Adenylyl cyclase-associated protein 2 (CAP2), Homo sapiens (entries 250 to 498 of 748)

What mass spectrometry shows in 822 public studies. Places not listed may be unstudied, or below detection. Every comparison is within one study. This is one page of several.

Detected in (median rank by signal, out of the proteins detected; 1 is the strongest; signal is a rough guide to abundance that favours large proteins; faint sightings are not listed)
* valve interstitial cells — no. 2000 of 7600 (1 study)
* Patu-T cells — no. 1200 of 2800 (1 study)
* SK-OV-3 cells — no. 1600 of 4800 (3 studies, 1200 to 2100)
* U2OS cells — no. 1800 of 5900 (16 studies, middle half 1600 to 2200)
* D283 Med cells — no. 2300 of 9600 (1 study)
* hTERT-BJ-5ta fibroblasts — no. 1100 of 2300 (1 study)
* iPSC-derived cortical neurons — no. 1700 of 5500 (2 studies, 940 to 2500)
* T24 cells — no. 2100 of 7700 (2 studies, 1500 to 2600)
* HFF-1 cells (Homo sapiens with Human betaherpesvirus 5) — no. 1700 of 5100 (1 study)
* trophectoderm stem cells — no. 1300 of 3000 (1 study)
* skin fibroblasts — no. 1500 of 4100 (9 studies, middle half 1400 to 1800)
* hepatic stellate cells — no. 1900 of 6400 (1 study)
* colon — no. 1200 of 2500 (4 studies, 900 to 1300)
* Ewing sarcoma cells — no. 2100 of 7300 (1 study)
* BJ fibroblasts — no. 1200 of 2500 (1 study)
* differentiated neurons — no. 1400 of 3200 (1 study)
* podocytes — no. 1300 of 2900 (1 study)
* A-498 cells — no. 1800 of 5300 (2 studies, 1700 to 1900)
* SK-N-SH cells — no. 1400 of 3300 (1 study)
* LM3 cells — no. 1800 of 5300 (1 study)
* nasal mucosa — no. 1600 of 4000 (1 study)
* SH-SY5Y cells — no. 2200 of 7500 (9 studies, middle half 1300 to 2900)
* LNCaP cells — no. 2000 of 6300 (4 studies, 1600 to 2900)
* prostate — no. 1300 of 2500 (1 study)
* TIG-3 cells — no. 2000 of 6700 (1 study)
* VL-17A cells — no. 2000 of 6100 (1 study)
* MDA-MB-468 cells — no. 2000 of 6200 (4 studies, 1400 to 2700)
* neural stem cell spheroids — no. 1300 of 2600 (1 study)
* A549-ACE2 cells (Homo sapiens with Severe acute respiratory syndrome-related coronavirus) — no. 1900 of 5700 (1 study)
* PC-3 cells — no. 1900 of 5800 (8 studies, middle half 1700 to 2000)
* mural thrombus — no. 1100 of 1700 (1 study)
* frontal lobe — no. 1400 of 3000 (1 study)
* SW1990 cells — no. 2100 of 7000 (1 study)
* iPSC-derived astrocytes — no. 2200 of 6800 (3 studies, 1100 to 3100)
* LN-18 cells — no. 1200 of 2300 (1 study)
* nasal epithelium ALI culture — no. 1700 of 4300 (1 study)
* hepatic progenitor cells — no. 1500 of 3400 (1 study)
* IMR-32 cells — no. 1500 of 3200 (1 study)
* brainstem organoids — no. 1400 of 3000 (1 study)
* Huh1 cells — no. 2000 of 5900 (2 studies, 1900 to 2200)
* HPNE cells — no. 1900 of 4900 (1 study)
* 3D bone model — no. 1500 of 3300 (1 study)
* SK-BR-3 cells — no. 2000 of 5600 (3 studies, 1800 to 2500)
* HCC1937 cells — no. 1700 of 4100 (1 study)
* SK-MEL-147 cells — no. 2400 of 8000 (1 study)
* MIA PaCa-2 cells — no. 2000 of 5200 (9 studies, middle half 1600 to 2200)
* HepG2 cells — no. 2200 of 6400 (18 studies, middle half 1600 to 2800)
* giant cell tumor of bone cells — no. 2300 of 7000 (1 study)
* 143B cells — no. 1900 of 4500 (1 study)
* liver — no. 2000 of 5200 (10 studies, middle half 820 to 3000)
* SK-N-SH cells (Homo sapiens with West Nile virus) — no. 1600 of 3200 (1 study)
* dermal microvascular endothelial cells — no. 2300 of 6700 (2 studies, 1900 to 2700)
* MCF-7 cells — no. 2100 of 5600 (24 studies, middle half 1600 to 2400)
* nasal epithelium ALI culture (Homo sapiens with Severe acute respiratory syndrome coronavirus 2) — no. 1800 of 4300 (1 study)
* UMRC-2 cells — no. 1400 of 2400 (1 study)
* NCI-H1975 cells — no. 2100 of 5500 (2 studies, 2000 to 2300)
* Huh-7 Lunet cells — no. 1500 of 2700 (1 study)
* 451Lu cells — no. 1800 of 4000 (1 study)
* Caki-1 cells — no. 1700 of 3400 (1 study)
* HUVEC-CS cells — no. 2200 of 5900 (1 study)
* C3A cells — no. 1700 of 3400 (1 study)
* kidney tubulointerstitium — no. 2400 of 6800 (1 study)
* Flp-In 293 cells — no. 2600 of 7700 (1 study)
* GSC456 glioblastoma stem cells — no. 2400 of 7000 (1 study)
* hCMEC/D3 cells — no. 2200 of 5500 (2 studies, 2100 to 2300)
* COR-L24 cells — no. 2700 of 8500 (1 study)
* embryonic stem cells — no. 2700 of 8100 (4 studies, 1600 to 4200)
* patient-derived glioblastoma cells — no. 1900 of 4100 (1 study)
* ACHN cells — no. 1700 of 3400 (1 study)
* meningioma — no. 1400 of 2100 (1 study)
* 2-cell embryo — no. 2300 of 6100 (1 study)
* LNCaP AI cells — no. 2400 of 6700 (1 study)
* kidney — no. 2200 of 5400 (2 studies, 1700 to 2800)
* Huh7 cells (Homo sapiens with SARS coronavirus) — no. 2400 of 6500 (1 study)
* diffuse intrinsic pontine glioma cells — no. 1500 of 2600 (1 study)
* endometrium — no. 1900 of 4000 (1 study)
* MDA-MB-231-LM2 cells — no. 2300 of 5600 (1 study)
* BE(2)-C cells — no. 2600 of 7400 (1 study)
* Tig120 fibroblasts — no. 1800 of 3500 (1 study)
* glioma stem cells — no. 2800 of 8500 (2 studies)
* CHP-212 cells — no. 1300 of 1900 (1 study)
* astrocytes (Homo sapiens with Severe acute respiratory syndrome coronavirus 2) — no. 2300 of 5600 (1 study)
* ERα-CALUX cells — no. 2100 of 4700 (1 study)
* NCI-H1568 cells — no. 2600 of 7200 (1 study)
* OMM2.3 cells — no. 1800 of 3300 (1 study)
* blastocyst — no. 2400 of 5800 (1 study)
* IGROV1 cells — no. 2200 of 5200 (1 study)
* NCH82 cells — no. 1600 of 2600 (1 study)
* NT2-D1 cells — no. 2200 of 4800 (1 study)
* HCCLM3 cells — no. 2400 of 5800 (1 study)
* olfactory mucosa — no. 1800 of 3300 (1 study)
* NCI-H1650 cells — no. 1800 of 3300 (1 study)
* adrenal gland — no. 2700 of 6900 (2 studies, 2600 to 2700)
* MelJuSo cells — no. 2600 of 6700 (1 study)
* pancreatic tumor — no. 2900 of 8200 (2 studies, 2800 to 3000)
* bone marrow mesenchymal stem cells — no. 2100 of 4000 (3 studies, 850 to 2200)
* trophectoderm-like cells — no. 3100 of 8600 (1 study)
* ventricular zone — no. 1700 of 2600 (1 study)
* paraganglioma — no. 1900 of 3500 (1 study)
* HEK293 Flp-In cells — no. 3000 of 8400 (1 study)
* SW480 cells — no. 3100 of 8500 (3 studies, 3000 to 6000)
* brain microvascular endothelial cells — no. 2700 of 6300 (2 studies, 1400 to 3900)
* medulloblastoma — no. 2900 of 7700 (2 studies, 2000 to 3900)
* OV231 cells — no. 2800 of 7200 (1 study)
* colon mucosa — no. 2100 of 4000 (2 studies, 1500 to 2800)
* astrocytes (Homo sapiens with Human immunodeficiency virus 1 with Severe acute respiratory syndrome coronavirus 2) — no. 2500 of 5600 (1 study)
* limbal epithelial stem cells — no. 2200 of 4100 (1 study)
* WM239A cells — no. 2900 of 7200 (1 study)
* fibroblastic foci — no. 1800 of 2700 (1 study)
* MDA-MB-415 cells — no. 2200 of 4000 (1 study)
* primary hepatocytes — no. 2500 of 5400 (2 studies, 1000 to 4100)
* placenta barrier model — no. 2900 of 7000 (1 study)
* DLD-1 cells — no. 3100 of 7800 (4 studies, 2800 to 3800)
* liver endothelial cells — no. 3200 of 8400 (1 study)
* pancreatic stroma — no. 2600 of 5300 (1 study)
* renal proximal tubular epithelial cells (Homo sapiens with BK polyomavirus) — no. 3100 of 7500 (1 study)
* RKO cells — no. 2700 of 5900 (7 studies, 1500 to 4300)
* granulosa cells — no. 2700 of 5700 (1 study)
* HD-MB03 cells — no. 2300 of 4300 (2 studies, 2100 to 2600)
* HT-1080 cells — no. 2900 of 6600 (4 studies, 2500 to 3200)
* cancer cell lines — no. 3000 of 6900 (2 studies, 1800 to 4200)
* AsPC-1 cells — no. 2600 of 5300 (2 studies, 2500 to 2700)
* tonsil — no. 2100 of 3600 (2 studies, 840 to 3400)
* bone marrow mesenchymal progenitor cells — no. 2100 of 3500 (1 study)
* OMM2.5 cells — no. 2100 of 3400 (1 study)
* HK-2 cells (Homo sapiens with Severe acute respiratory syndrome coronavirus 2) — no. 2400 of 4300 (1 study)
* metastatic pancreatic ductal adenocarcinoma tumor — no. 3000 of 7000 (1 study)
* skin — no. 2600 of 5200 (3 studies, 2100 to 2900)
* ovarian tumor — no. 3100 of 7300 (3 studies, 2800 to 3600)
* renal proximal tubular epithelial cells — no. 3100 of 7500 (1 study)
* SCC13 cells — no. 2400 of 4400 (1 study)
* germinal vesicle oocytes — no. 2800 of 6000 (1 study)
* A549 cells (Homo sapiens with Influenza B virus) — no. 2700 of 5300 (1 study)
* skeletal muscle myotubes — no. 2200 of 3600 (1 study)
* spleen — no. 2100 of 3200 (1 study)
* RH36 cells — no. 2400 of 4300 (1 study)
* HAP1 cells — no. 3100 of 7100 (10 studies, middle half 2700 to 4200)
* MCF10A cells — no. 3200 of 7300 (4 studies, 1300 to 3900)
* T-REx-293 cells — no. 3100 of 7100 (2 studies, 2100 to 4200)
* breast tumor — no. 2800 of 5800 (2 studies, 2100 to 3600)
* OVCAR-3 cells — no. 3500 of 8700 (2 studies, 2000 to 5000)
* cultured breast cell line — no. 3100 of 6900 (1 study)
* lung — no. 3200 of 7300 (4 studies, 1300 to 4900)
* hepatocyte spheroids — no. 2100 of 3200 (1 study)
* SK-N-BE(2) cells — no. 2900 of 6000 (1 study)
* iPSC-derived podocytes — no. 2200 of 3400 (1 study)
* Huh7 cells (Homo sapiens with MERS coronavirus) — no. 3200 of 6900 (1 study)
* HUVEC — no. 3400 of 7900 (2 studies, 2400 to 4400)
* WPMY-1 cells — no. 2100 of 3100 (1 study)
* fibroblasts (Homo sapiens with Human betaherpesvirus 5) — no. 3200 of 6900 (1 study)
* cervical squamous cell carcinoma cells — no. 3100 of 6300 (1 study)
* H4 cells — no. 2800 of 5100 (1 study)
* kidney tubules — no. 2700 of 5000 (1 study)
* hepatocyte-like cells — no. 2200 of 3300 (1 study)
* skull bone marrow — no. 2600 of 4300 (1 study)
* aortic endothelial cells — no. 3100 of 6100 (2 studies, 1700 to 4400)
* bronchial epithelial cells (Homo sapiens with Severe acute respiratory syndrome-related coronavirus) — no. 2900 of 5400 (1 study)
* RPTEC/TERT1 cells — no. 2300 of 3300 (2 studies, 1900 to 2700)
* bronchial epithelial cells — no. 3000 of 5500 (1 study)
* CD4+CCR6+ T cells — no. 2800 of 5000 (1 study)
* HEK293T cells — no. 3400 of 7000 (22 studies, middle half 2600 to 3800)
* bronchial epithelial cells (Homo sapiens with Severe acute respiratory syndrome coronavirus 2) — no. 3000 of 5400 (1 study)
* pancreatic cancer cells — no. 3200 of 6300 (3 studies, 2100 to 3300)
* cultured adipocytes — no. 3100 of 6000 (1 study)
* Calu-3 cells (Homo sapiens with Severe acute respiratory syndrome coronavirus 2) — no. 3500 of 7500 (2 studies, 3000 to 4100)
* A673 cells — no. 3200 of 5900 (2 studies, 2700 to 3600)
* umbilical vein endothelial cells — no. 2800 of 4700 (2 studies, 1800 to 3800)
* BLM cells — no. 3700 of 7700 (1 study)
* SUM159PT cells — no. 3100 of 5600 (3 studies, 3000 to 3500)
* keratinocytes — no. 2600 of 3800 (1 study)
* NIH:OVCAR-3 cells — no. 3000 of 4900 (1 study)
* Panc 10.05 cells — no. 3200 of 5500 (1 study)
* LS180 cells — no. 4500 of 11000 (1 study)
* BT-20 cells — no. 3400 of 6000 (2 studies, 2200 to 4600)
* PEO1 cells — no. 3500 of 6300 (1 study)
* induced hepatocytes — no. 3400 of 5900 (1 study)
* lung tumor — no. 3700 of 6800 (2 studies, 2500 to 4900)
* exocrine pancreas parenchyma — no. 3400 of 5900 (1 study)
* pancreatic islets — no. 3700 of 6900 (1 study)
* kidney cortex — no. 3500 of 6200 (1 study)
* HEK293 cells — no. 3800 of 7100 (21 studies, middle half 2900 to 4300)
* induced pluripotent stem cells — no. 4000 of 7800 (11 studies, middle half 3000 to 4400)
* SK-N-SH cells (Homo sapiens with Severe acute respiratory syndrome coronavirus 2) — no. 3100 of 4600 (1 study)
* HepAD38 cells — no. 3000 of 4400 (1 study)
* exocrine pancreas — no. 3800 of 6700 (1 study)
* pericytes — no. 3800 of 6500 (1 study)
* articular chondrocytes — no. 4000 of 7200 (1 study)
* testis — no. 3600 of 5700 (1 study)
* stem cell-derived cerebral organoids — no. 3500 of 5600 (1 study)
* A375 cells — no. 4300 of 8000 (4 studies, 3700 to 4500)
* THP-1 cells — no. 3800 of 6200 (5 studies, 2600 to 4000)
* pericytes (Homo sapiens with Human immunodeficiency virus 1 with Severe acute respiratory syndrome coronavirus 2) — no. 3900 of 6500 (1 study)
* hESC-derived organoids — no. 4100 of 7200 (1 study)
* pericytes (Homo sapiens with Severe acute respiratory syndrome coronavirus 2) — no. 3900 of 6500 (1 study)
* cardiac endothelial cells — no. 4500 of 8400 (1 study)
* blood outgrowth endothelial cells — no. 4500 of 8300 (1 study)
* HEK293T cells (Homo sapiens with Severe acute respiratory syndrome coronavirus 2) — no. 3600 of 5200 (1 study)
* Huh7 cells (Homo sapiens with Severe acute respiratory syndrome coronavirus 2) — no. 4300 of 7600 (1 study)
* HaCaT cells — no. 4600 of 8400 (3 studies, 3100 to 4900)
* HCT116 cells — no. 4500 of 7800 (5 studies, 3300 to 5300)
* OPM-2 cells — no. 4600 of 8100 (1 study)
* Jurkat cells — no. 4400 of 7500 (1 study)
* A549 cells (Homo sapiens with Human adenovirus C serotype 5) — no. 3800 of 5600 (1 study)
* pleura — no. 3800 of 5500 (1 study)
* colorectal tumor — no. 5100 of 10000 (1 study)
* EA.hy926 cells — no. 4500 of 7900 (2 studies, 4400 to 4700)
* HaCaT cells (Homo sapiens with Human alphaherpesvirus 1) — no. 3900 of 5800 (1 study)
* SW620 cells — no. 4200 of 6500 (1 study)
* QBI-293 cells — no. 4300 of 7000 (1 study)
* cultured cancer cells — no. 4800 of 8300 (1 study)
* A431 cells — no. 4600 of 7900 (1 study)
* Caco-2 cells — no. 4400 of 7100 (2 studies, 4200 to 4600)
* head and neck squamous cell carcinoma tumor — no. 5100 of 9200 (1 study)
* Caco-2 cells (Homo sapiens with Severe acute respiratory syndrome coronavirus 2) — no. 4600 of 7400 (1 study)
* 293T cells (Homo sapiens with Severe acute respiratory syndrome coronavirus 2) — no. 4700 of 7600 (1 study)
* gastric cancer cell lines — no. 4700 of 7500 (1 study)
* OECM-1 cells — no. 4500 of 6700 (1 study)
* kidney endothelial cells — no. 5000 of 8500 (1 study)
* 293T cells — no. 4800 of 7600 (1 study)
* GP2d cells — no. 4600 of 6700 (1 study)
* KYSE-270 cells — no. 5200 of 8300 (1 study)
* Flp-In T-REx 293 cells — no. 5200 of 8300 (1 study)
* NCI-H929 cells — no. 5300 of 8500 (1 study)
* endothelial colony forming cells — no. 5300 of 8300 (1 study)
* urothelial cells — no. 5000 of 7500 (1 study)
* liver metastasis — no. 4900 of 7000 (1 study)
* urothelial cells (Homo sapiens with BK polyomavirus) — no. 5100 of 7500 (1 study)
* brain endothelial cells — no. 5800 of 8500 (1 study)
* PSN1 cells — no. 6000 of 8900 (1 study)
* prostate cancer cells — no. 6300 of 9600 (1 study)

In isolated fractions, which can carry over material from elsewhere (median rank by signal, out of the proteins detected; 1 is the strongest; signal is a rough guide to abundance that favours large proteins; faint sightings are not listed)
* myotubes, culture medium — no. 47 of 2500 (1 study)
* cerebral cortex, insoluble fraction — no. 120 of 1200 (1 study)
* cerebral cortex, synaptoneurosomes — no. 310 of 5400 (1 study)
* cerebral cortex, synaptosomes — no. 160 of 840 (1 study)
* iPSC-derived cardiomyocytes, culture medium — no. 230 of 1500 (1 study)
* brain, sarkosyl-insoluble fraction — no. 300 of 2500 (1 study)
* angular gyrus, sarkosyl-insoluble fraction — no. 520 of 7500 (1 study)
* fibroblasts, cytosol (Homo sapiens with Murine respirovirus) — no. 470 of 5900 (1 study)
* angular gyrus, Sarkosyl-soluble fraction — no. 410 of 4000 (1 study)
* fibroblasts, cytosol — no. 510 of 6100 (1 study)
* frontal cortex, sarkosyl-insoluble fraction — no. 310 of 2100 (1 study)
* middle frontal gyrus, membranes — no. 300 of 1700 (1 study)
* fetal cortex cerebroids, soluble ECM fraction — no. 420 of 2800 (1 study)
* iPSC-derived motor neurons, synaptosomes — no. 460 of 3300 (1 study)
* hippocampus, extracellular vesicles — no. 240 of 870 (1 study)
* iPSC-derived astrocytes, extracellular vesicles — no. 570 of 3600 (1 study)
* NCCIT cells, membranes — no. 560 of 3400 (1 study)
* H522 cells, culture medium — no. 370 of 1300 (1 study)
* brain white matter, myelin — no. 730 of 4600 (1 study)